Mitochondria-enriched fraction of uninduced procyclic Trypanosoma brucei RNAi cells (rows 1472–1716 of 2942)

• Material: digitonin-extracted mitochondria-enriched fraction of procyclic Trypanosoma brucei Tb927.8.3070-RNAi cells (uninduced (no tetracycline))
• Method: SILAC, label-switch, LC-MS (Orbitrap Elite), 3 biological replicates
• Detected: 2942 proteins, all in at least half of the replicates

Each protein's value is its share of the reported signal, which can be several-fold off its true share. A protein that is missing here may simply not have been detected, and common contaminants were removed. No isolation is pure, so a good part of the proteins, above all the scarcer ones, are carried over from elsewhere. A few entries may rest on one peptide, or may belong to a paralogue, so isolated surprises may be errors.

• hypothetical protein, conserved (Tb927.10.4220); 37 ppm
• hypothetical protein, conserved (Tb927.5.2580); 37 ppm
• hypothetical protein, conserved (Tb927.11.15120); 36 ppm
• chaperone protein DNAj, putative (Tb927.8.8310); 36 ppm
• Cilia- and flagella-associated protein 44 (CFAP44); 36 ppm
• heat shock protein, putative (Tb927.10.5660); 36 ppm
• hypothetical protein, conserved (Tb927.9.9730); 36 ppm
• alternative oxidase (Tb927.10.9760); 36 ppm
• sec1 family transport protein, putative (SLY1) (Tb927.9.1780); 36 ppm
• pterin-4-alpha-carbinolamine dehydratase, putative (Tb927.11.7040); 36 ppm
• hypothetical protein, conserved (Tb927.8.2880); 36 ppm
• hypothetical protein, conserved (Tb927.6.590); 36 ppm
• QA-SNARE protein putative (Tb927.9.13030); 36 ppm
• hypothetical protein, conserved (Tb927.11.3790); 36 ppm
• hypothetical protein, conserved (Tb927.11.6150); 36 ppm
• hypothetical protein, conserved (Tb927.10.10120); 36 ppm
• hypothetical protein, conserved (Tb927.5.1790); 36 ppm
• endoplasmic reticulum oxidoreductin, putative,pol-associated gene 1 (Tb927.8.4890); 36 ppm
• structural maintenance of chromosome 3 , putative (SMC3) (Tb927.5.3510); 36 ppm
• hypothetical protein, conserved (Tb927.7.2240); 35 ppm
• hypothetical protein, conserved (Tb927.11.6570); 35 ppm
• hypothetical protein, conserved (Tb927.4.1760); 35 ppm
• hypothetical protein, conserved (Tb927.11.7590); 35 ppm
• proteasome alpha 7 subunit (TbPSA7) (Tb927.3.780); 35 ppm
• hypothetical protein, conserved (Tb927.9.12750); 35 ppm
• hypothetical protein (Tb927.8.3270); 35 ppm
• hypothetical protein, conserved (Tb927.11.3360); 35 ppm
• hypothetical protein, conserved (Tb927.11.10090); 35 ppm
• nucleoporin (NUP54/57), putative (TbNup62) (Tb927.4.5200); 35 ppm
• adrenodoxin reductase, putative,ferredoxin NADP reductase-like protein (Tb927.10.2230); 35 ppm
• hypothetical protein, conserved (Tb927.9.4660); 35 ppm
• hypothetical protein, conserved (Tb927.4.2840); 35 ppm
• casein kinase I, isoform 2 (CK1.2) (Tb927.5.800); 35 ppm
• syntaxin binding protein 1, putative (Tb927.9.1970); 35 ppm
• hypothetical protein, conserved (Tb927.11.3710); 35 ppm
• vesicle-associated membrane protein, putative,synaptobrevin, putative (VAMP) (Tb927.10.790); 35 ppm
• cytochrome c oxidase assembly protein, putative (Tb927.10.3120); 35 ppm
• glutamyl-tRNA synthetase, putative (Tb11.v5.0810); 35 ppm
• hypothetical protein, conserved (Tb927.6.2080); 35 ppm
• RNA-binding protein, putative (TRRM3) (Tb927.3.3670); 35 ppm
• hypothetical protein, conserved (Tb927.8.6560); 35 ppm
• hypothetical protein, conserved (Tb927.4.3800); 34 ppm
• hypothetical protein, conserved (Tb927.8.6890); 34 ppm
• cyclophilin-type peptidyl-prolyl cis-trans isomerase, putative,PPIase, putative,rotamase, putative,cyclophilin, putative (PPIase) (Tb927.8.5230); 34 ppm
• hypothetical protein, conserved (Tb927.9.6450); 34 ppm
• ATP synthase, putative (Tb927.10.730); 34 ppm
• hypothetical protein (Tb927.10.10730); 34 ppm
• C-terminal motor kinesin, putative (TBKIFC1) (Tb927.10.14890); 34 ppm
• hypothetical protein, conserved (Tb927.8.5610); 34 ppm
• hypothetical protein, conserved (Tb927.4.660); 34 ppm
• hypothetical protein, conserved (Tb927.4.4370); 34 ppm
• hypothetical protein, conserved (Tb927.3.840); 34 ppm
• hypothetical protein, conserved (Tb927.4.730); 34 ppm
• retrotransposon hot spot protein 1 (RHS1), putative (Tb927.1.220); 34 ppm
• hypothetical protein, conserved (Tb927.6.3560); 34 ppm, seen in 2 of 3
• hypothetical protein, conserved (Tb927.11.7470); 34 ppm
• hypothetical protein, conserved (Tb927.9.8350); 34 ppm
• hypothetical protein, conserved (Tb927.3.1680); 34 ppm
• hypothetical protein, conserved (Tb927.9.6360); 33 ppm
• carbonic anhydrase-like protein (Tb927.11.8260); 33 ppm
• hypothetical protein, conserved (Tb927.7.3270); 33 ppm
• cytochrome c oxidase assembly factor, putative,electron transport protein SCO1/2, putative (TB927.1.1580); 33 ppm
• endo-beta-N-acetylglucosaminidase, putative (Tb927.9.3400); 33 ppm
• RNA-binding protein, putative (EIF3D) (Tb927.4.1930); 33 ppm
• hypothetical protein, conserved (Tb927.11.3400); 33 ppm
• hypothetical protein, conserved (Tb927.5.2070); 33 ppm
• hypothetical protein, conserved (Tb927.8.1560); 33 ppm
• predicted C2 domain protein (Tb927.11.4160); 33 ppm
• hypothetical protein, conserved (Tb927.11.15220); 33 ppm
• hypothetical protein, conserved (Tb927.2.5930); 33 ppm
• unspecified product (Tb927.9.3410); 33 ppm
• hypothetical protein, conserved (Tb927.9.10630); 33 ppm
• RNA-editing complex protein,RNA-editing 3 terminal uridylyl transferase 1,KRET1 (KRET1) (Tb927.7.3950); 33 ppm
• hypothetical protein, conserved (Tb927.10.15330); 33 ppm
• ATP-dependent RNA helicase, putative (Tb927.4.3890); 33 ppm
• hypothetical protein, conserved (Tb927.4.5130); 33 ppm
• hypothetical protein, conserved (Tb927.8.580); 33 ppm
• DNA-directed RNA polymerase II subunit 2, putative,RNA polymerase subunit, putative (RPB2) (Tb927.4.3810); 33 ppm
• GTP-binding protein, putative (Tb927.9.9150); 33 ppm
• hypothetical protein, conserved (Tb927.4.4040); 33 ppm
• hypothetical protein, conserved (Tb927.2.4810); 33 ppm
• dynein intermediate chain IC 138, putative (Tb927.2.4060); 33 ppm
• elongation factor G2-like protein (Tb927.11.8980); 33 ppm
• Mitochondrial Editosome-like Complex TUTase (MEAT1) (Tb927.1.1330); 32 ppm
• calpain, putative,cysteine peptidase, Clan CA, family C2, putative (Tb927.10.1890); 32 ppm
• hypothetical protein, conserved (Tb927.8.6640); 32 ppm
• threonine synthase, putative (Tb927.7.4390); 32 ppm
• actin, putative (TRYPARP) (Tb927.11.3880); 32 ppm
• hypothetical protein, conserved (Tb927.10.11570); 32 ppm
• intraflagellar transport protein IFT172, putative (IFT172) (Tb11.0560); 32 ppm
• hypothetical protein, conserved (Tb927.4.2850); 32 ppm
• paraflagellar rod component, putative (PFC8) (Tb927.6.3670); 32 ppm
• hypothetical protein, conserved (Tb927.3.3520); 32 ppm
• iron superoxide dismutase (TbSODB) (Tb927.11.15020); 32 ppm
• hypothetical protein, conserved (Tb927.5.1230); 32 ppm
• chaperone protein DNAj, putative (Tb927.7.680); 32 ppm
• N-acetyltransferase subunit Nat1, putative (NAT1) (Tb927.10.5670); 31 ppm
• hypothetical protein, conserved (Tb927.11.4810); 31 ppm
• hypothetical protein, conserved (Tb927.8.5830); 31 ppm
• kinetoplast DNA-associated protein, putative (Tb927.10.8890); 31 ppm
• kinesin-II 85 Kd subunit, putative (Tb927.11.13920); 31 ppm
• hypothetical protein, conserved (Tb927.10.8630); 31 ppm
• hypothetical protein, conserved (Tb927.3.1200); 31 ppm
• hypothetical protein, conserved (Tb927.10.14390); 31 ppm
• hypothetical protein, conserved (Tb927.6.2190); 31 ppm
• hypothetical protein, conserved (Tb927.7.1400); 31 ppm
• ruvB-like DNA helicase, putative,ATP-dependent DNA helicase, putative (Tb927.4.2000); 31 ppm
• adenylate kinase, putative (ADKE) (Tb927.5.3970); 31 ppm
• Nucleoporin (TbNup149) (Tb927.11.11080); 31 ppm
• ATP-NAD kinase-like protein (Tb927.7.5080); 31 ppm
• vacuolar ATP synthase, putative (Tb927.10.200); 31 ppm
• chaperone protein DNAj, putative (Tb927.11.16740); 31 ppm
• UV excision repair RAD23 protein, putative (Tb927.6.4650); 31 ppm
• hypothetical protein, conserved (Tb927.8.6190); 31 ppm
• DNA topoisomerase IA, putative (Tb927.10.1900); 31 ppm
• hypothetical protein, conserved (Tb927.7.5130); 31 ppm
• hypothetical protein, conserved (Tb927.10.9000); 31 ppm
• 30S ribosomal protein S8, putative (Tb927.10.13300); 30 ppm
• D-alanyl-glycyl endopeptidase-like protein,cysteine peptidase, Clan CA, family C51, putative (Tb927.2.3440); 30 ppm
• hypothetical protein, conserved (Tb927.7.5660); 30 ppm
• unspecified product (Tb927.11.320); 30 ppm
• hypothetical protein, conserved (Tb927.11.1630); 30 ppm
• hypothetical protein, conserved (Tb927.2.6100); 30 ppm
• methionine aminopeptidase 2, putative,metallo- peptidase, Clan MG, Family M24 (MetAP2) (Tb927.10.1420); 30 ppm
• hypothetical protein, conserved (Tb927.3.1670); 30 ppm
• hypothetical protein, conserved (Tb927.5.4400); 30 ppm
• 60S ribosomal protein L24, putative (Tb927.10.5480); 30 ppm
• glycerol-3-phosphate acyltransferase, putative (Tb927.10.3100); 30 ppm
• hypothetical protein, conserved (Tb927.9.7980); 30 ppm
• RNA-editing complex protein,KREPA1 (KREPA1) (Tb927.2.2470); 30 ppm
• hypothetical protein, conserved (Tb927.10.5990); 30 ppm
• hypothetical protein, conserved (Tb927.7.5240); 30 ppm
• phosphoglycerate kinase (PGKB) (Tb927.1.710); 29 ppm
• 3,2-trans-enoyl-CoA isomerase, mitochondrial precursor, putative (Tb927.3.5630); 29 ppm
• retrotransposon hot spot protein 4 (RHS4), putative (Tb927.2.450); 29 ppm
• divalent cation tolerance protein, putative (Tb927.4.4320); 29 ppm
• hypothetical protein, conserved (Tb927.8.1320); 29 ppm
• cytidine deaminase, putative (Tb927.9.3000); 29 ppm
• Tb927.10.5110; 29 ppm
• eukaryotic translation initation factor 4 gamma, putative (Tb927.8.4820); 29 ppm
• hypothetical protein, conserved (Tb927.5.2500); 29 ppm
• hypothetical protein, conserved (Tb927.8.4550); 29 ppm
• FK506-binding protein (FKBP)-type peptidyl-prolyl isomerase, putative (Tb927.10.16100); 29 ppm
• hypothetical protein, conserved (Tb927.8.2120); 29 ppm
• hypothetical protein, conserved (Tb927.5.1510); 29 ppm
• Tb927.4.3130; 29 ppm
• fatty acid desaturase, putative,oleate desaturase, putative (Tb927.2.3080); 29 ppm
• hypothetical protein, conserved (Tb927.9.6650); 29 ppm
• unspecified product (Tb927.9.6530); 29 ppm
• monoglyceride lipase, putative (Tb927.8.8020); 29 ppm
• MIX protein (Tb927.5.3040); 29 ppm
• hypothetical protein, conserved (Tb927.8.5370); 29 ppm
• hypothetical protein, conserved (Tb927.11.5760); 29 ppm
• hypothetical protein, conserved (Tb927.4.4610); 29 ppm
• predicted zinc finger protein (Tb927.9.10570); 29 ppm
• hypothetical protein, conserved (Tb927.4.1600); 28 ppm
• hypothetical protein, conserved (Tb927.11.2010); 28 ppm
• hypothetical protein, conserved (Tb927.11.160); 28 ppm
• hypothetical protein, conserved (Tb927.10.7920); 28 ppm
• cation transporter, putative (Tb927.10.15940); 28 ppm
• hypothetical protein, conserved (Tb927.6.840); 28 ppm
• alanyl-tRNA synthetase, putative (Tb927.6.700); 28 ppm
• hydrolase, alpha/beta fold family, putative (Tb927.5.2370); 28 ppm
• hypothetical protein, conserved (Tb927.8.6920); 28 ppm
• hypothetical protein, conserved (Tb927.7.6790); 28 ppm
• hypothetical protein, conserved (Tb927.5.4060); 28 ppm
• hypothetical protein, conserved (Tb927.6.4160); 28 ppm
• hypothetical protein, conserved (Tb927.7.4320); 28 ppm
• hypothetical protein, conserved (Tb927.7.1490); 28 ppm
• dynein light chain, putative,dynein Tctex1 family, putative (Tb927.11.3660); 28 ppm
• hypothetical protein, conserved (Tb927.11.240); 28 ppm
• hypothetical protein, conserved (Tb927.11.4630); 28 ppm, seen in 2 of 3
• hypothetical protein, conserved (Tb927.5.690); 28 ppm
• hypothetical protein, conserved (Tb927.6.4020); 28 ppm
• hypothetical protein, conserved (Tb927.8.6800); 28 ppm
• hypothetical protein, conserved (Tb927.10.9120); 27 ppm
• hypothetical protein, conserved (Tb927.3.4120); 27 ppm
• hypothetical protein, conserved (Tb927.9.8190); 27 ppm
• hypothetical protein, conserved (Tb927.10.15430); 27 ppm
• glutaredoxin, putative (Tb927.11.1370); 27 ppm
• chaperone protein DNAj, putative (Tb927.11.5710); 27 ppm
• hypothetical protein, conserved (Tb927.8.4690); 27 ppm
• tuzin, putative (Tb927.4.3390); 27 ppm
• hypothetical protein, conserved (Tb927.4.3690); 27 ppm
• NADH-ubiquinone oxidoreductase complex I subunit, putative (Tb927.9.15380); 27 ppm
• hypothetical protein, conserved (Tb927.10.9390); 27 ppm
• kinetoplastid-specific phospho-protein phosphatase, putative (Tb927.6.640); 27 ppm
• adenylate cyclase (Tb09.v4.0009); 27 ppm
• eukaryotic translation initiation factor 3 subunit 8, putative (Tb927.10.8270); 27 ppm
• Nucleoporin (TbNup64) (Tb927.4.4310); 27 ppm
• dynein light chain p28, axonemal, putative (Tb927.11.5510); 27 ppm
• synaptobrevin-type vesicle transport protein, putative,protein SLY2 (SEC22) (Tb927.10.15130); 27 ppm
• hypothetical protein, conserved (Tb927.3.5600); 27 ppm
• proteasome regulatory non-ATP-ase subunit 9,19S proteasome regulatory subunit (RPN9) (Tb927.10.15720); 26 ppm
• hypothetical protein, conserved (Tb927.8.5020); 26 ppm
• 60S ribosomal protein L37, putative (Tb927.9.9210); 26 ppm
• poly(A) polymerase, putative (Tb927.11.15650); 26 ppm
• 40S ribosomal protein S10, putative (Tb927.10.5370); 26 ppm
• hypothetical protein, conserved (Tb927.11.13610); 26 ppm
• proteasome regulatory non-ATPase subunit 11,19S proteasome regulatory subunit, Metallo-peptidase, Clan MP, Family M67 (RPN11) (Tb927.10.3030); 26 ppm
• proteasome activator protein PA26 (Tb927.10.3710); 26 ppm
• chaperone protein DNAj, putative (Tb927.7.740); 26 ppm
• phospholipid-translocating ATPase, putative (Tb927.4.1510); 26 ppm
• Tb927.7.1550; 26 ppm
• phosphatidylserine decarboxylase, putative (Tb927.9.10080); 26 ppm
• Tb927.11.10900; 26 ppm
• hypothetical protein, conserved (pseudogene),hypothetical protein, conserved, interrupted (Tb927.3.1060); 26 ppm
• hypothetical protein, conserved (Tb927.6.2290); 26 ppm
• Transmembrane protein (TB927.1.840); 26 ppm
• palmitoyl acyltransferase 2, putative (Tb927.10.10800); 26 ppm
• hypothetical protein, conserved (Tb927.8.1370); 26 ppm
• protein kinase, putative,mitogen-activated protein kinase 2, putative (Tb927.10.5140); 26 ppm
• hypothetical protein, conserved (Tb927.9.1710); 25 ppm
• hypothetical protein, conserved (Tb927.2.4520); 25 ppm
• UDP-N-acetylglucosamine-dolichyl-phosphate N-acetylglucosaminephosphotransferase, putative (Tb927.11.10450); 25 ppm
• ADP-ribosylation factor, putative (Tb927.10.5230); 25 ppm
• hypothetical protein, conserved (Tb927.3.3040); 25 ppm
• ribosomal protein L11, putative (Tb927.2.4890); 25 ppm
• hypothetical protein, conserved (Tb927.11.7600); 25 ppm
• retrotransposon hot spot protein (PHS), putative (Tb11.v5.0624); 25 ppm
• nucleolar protein, putative (Tb927.4.3840); 25 ppm
• MORN repeat containing protein (Tb927.10.6230); 25 ppm
• hypothetical protein, conserved (Tb927.11.5880); 25 ppm
• glutaredoxin, putative (TB927.1.1770); 25 ppm
• Tb927.8.4870; 25 ppm
• hypothetical protein, conserved (Tb927.9.11690); 25 ppm, seen in 2 of 3
• hypothetical protein, conserved (Tb11.v5.0685); 25 ppm
• hypothetical protein, conserved (Tb927.9.8290); 25 ppm
• NADH-cytochrome b5 reductase-like protein (Tb927.11.6970); 25 ppm
• hypothetical protein, conserved (Tb927.9.7520); 25 ppm
• hypothetical protein, conserved (Tb927.11.2220); 25 ppm
• unspecified product (Tb927.9.11280); 25 ppm
• RNA polymerase IIA largest subunit (RPB1) (Tb927.8.7400); 25 ppm
• NADH-ubiquinone oxidoreductase complex I subunit, putative (Tb927.11.9930); 25 ppm, seen in 2 of 3
• hypothetical protein, conserved (Tb927.11.11470); 25 ppm
• cofilin/actin depolymerizing factor, putative (Tb927.3.5180); 25 ppm
• dynein light chain, putative (Tb927.5.4440); 25 ppm
• vacuolar type h ATPase subunit, putative (Tb927.11.7480); 25 ppm
• cyclophilin-like protein, putative (PPIase) (Tb927.9.14420); 25 ppm
• hypothetical protein, conserved (Tb927.10.9910); 25 ppm
• inositol-1,4,5-trisphosphate (IP3) 5-phosphatase, putative (Tb927.11.6270); 25 ppm
• hypothetical protein, conserved (Tb927.11.16530); 24 ppm
• endosomal trafficking protein RME-8, putative (Tb927.6.3500); 24 ppm
• integrin alpha chain protein, putative (Tb927.11.16110); 24 ppm
• hypothetical protein, conserved (Tb927.10.9280); 24 ppm